Title: Rps15a, Small ribosomal subunit protein uS8 in Rattus norvegicus [P62246]

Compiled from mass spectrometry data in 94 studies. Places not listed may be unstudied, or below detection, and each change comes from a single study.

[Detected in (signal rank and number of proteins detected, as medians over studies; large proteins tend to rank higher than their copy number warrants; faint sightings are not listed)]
cultured neuronal cells | #97 of 6300 (1 study)
heart primordium | #150 of 7200 (1 study)
submandibular gland | #130 of 4700 (1 study)
INS-1 832/13 cells | #120 of 3200 (1 study)
primitive heart tube | #240 of 7100 (1 study)
prostate | #190 of 3900 (1 study)
oligodendrocyte precursor cells | #180 of 3400 (1 study)
lung | #220 of 5100 (3 studies, 160 to 300)
thymus | #200 of 3800 (1 study)
glomerulus | #250 of 6200 (1 study)
INS-1E cells | #260 of 6300 (2 studies, 180 to 340)
kidney tubules | #280 of 5900 (1 study)
RCS cells | #220 of 3400 (1 study)
testis | #220 of 3000 (4 studies, 170 to 330)
spleen | #210 of 2600 (1 study)
ovary | #220 of 2400 (1 study)
NR8383 cells | #290 of 3700 (2 studies, 110 to 460)
PC12 cells | #310 of 3600 (3 studies, 240 to 380)
astrocytes | #260 of 2200 (2 studies, 170 to 340)
kidney | #350 of 4000 (6 studies, 320 to 430)
skeletal muscle | #290 of 2600 (2 studies, 290 to 300)
liver | #330 of 2900 (12 studies, middle half 240 to 600)
INS-1 cells | #470 of 5000 (1 study)
bone marrow mesenchymal stromal cells | #600 of 7300 (1 study)
biotube graft | #300 of 1600 (1 study)
atrial cardiomyocytes | #500 of 4400 (1 study)
primary hepatocytes | #360 of 2200 (1 study)
tendon | #120 of 220 (1 study)
cardiomyocytes | #500 of 3500 (4 studies, 340 to 900)
blood | #310 of 1400 (1 study)
cortical neurons | #600 of 4700 (1 study)
C6 cells | #300 of 1100 (2 studies)
heart | #650 of 4000 (11 studies, middle half 480 to 770)
trigeminal ganglion | #780 of 4800 (1 study)
cardiac fibroblasts | #620 of 2800 (1 study)
NR8383 macrophages | #430 of 1300 (1 study)
muscle | #460 of 1400 (1 study)
brain | #770 of 3000 (8 studies, middle half 490 to 1100)
spinal cord | #1000 of 5500 (4 studies, 680 to 1900)
heart ventricle | #660 of 2100 (1 study)
bronchoalveolar lavage fluid | #470 of 1100 (1 study)
hippocampus | #1100 of 5200 (6 studies, 590 to 1400)
lateral septum | #900 of 3800 (1 study)
right ventricle | #490 of 1000 (1 study)
colon | #700 of 1800 (1 study)
heart left ventricle | #980 of 3300 (4 studies, 720 to 2000)
frontal cortex | #1300 of 5800 (2 studies, 860 to 1700)
cerebellum molecular layer | #1300 of 5100 (1 study)
medial amygdala | #1300 of 4500 (1 study)
cardiomyocyte-neuron co-culture | #960 of 2500 (1 study)
neurointermediate lobe of pituitary | #1700 of 7400 (2 studies, 1600 to 1800)
nucleus accumbens | #1500 of 5900 (2 studies, 1400 to 1700)
neocortex | #1300 of 3300 (1 study)
spinal dorsal horn | #920 of 1700 (1 study)
Sertoli cells | #1600 of 4400 (1 study)
spermatids | #1700 of 4200 (1 study)
cerebellar white matter | #1800 of 4900 (1 study)
spermatocytes | #1800 of 4300 (1 study)
medial prefrontal cortex | #1900 of 4500 (1 study)

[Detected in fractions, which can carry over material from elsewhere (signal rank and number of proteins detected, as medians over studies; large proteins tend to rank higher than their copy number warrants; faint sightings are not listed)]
INS-1E cells, nucleus | #120 of 9300 (1 study)
INS-1E cells, membranes | #120 of 9300 (1 study)
INS-1E cells, cytoplasm | #270 of 6800 (1 study)
spermatids, manchette | #150 of 1700 (1 study)
cultured neuronal cells, culture medium | #240 of 2900 (1 study)
spleen, extracellular matrix extract | #100 of 480 (1 study)
PC12 cells, culture medium | #380 of 1900 (1 study)
brain, synaptic vesicles | #490 of 3200 (1 study)
right ventricle, mitochondria | #670 of 2500 (1 study)

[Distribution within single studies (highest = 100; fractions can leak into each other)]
liver 100, testis 69, spleen 62, lung 59, down to heart 31
fractions of INS-1E cells: nucleus 100, membranes 54, whole 40, cytoplasm 36

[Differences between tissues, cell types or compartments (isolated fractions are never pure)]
Rattus norvegicus | brain vs liver | 1.6-fold lower (n=3)
Rattus norvegicus | cardiac fibroblasts vs cardiomyocytes | 1.5-fold lower (n=3)
Rattus norvegicus INS-1E cells | nucleus vs total lysate | 2.3-fold higher (n=3)
Rattus norvegicus | liver vs brain | 2.3-fold higher (n=8, technical repeats)
Rattus norvegicus | skeletal muscle vs liver, both fresh frozen | 3.5-fold lower (n=4)
Rattus norvegicus | skeletal muscle vs heart | 2.2-fold higher (n=8, technical repeats)
Rattus norvegicus | testis vs liver, both fresh frozen | 2-fold lower (n=4)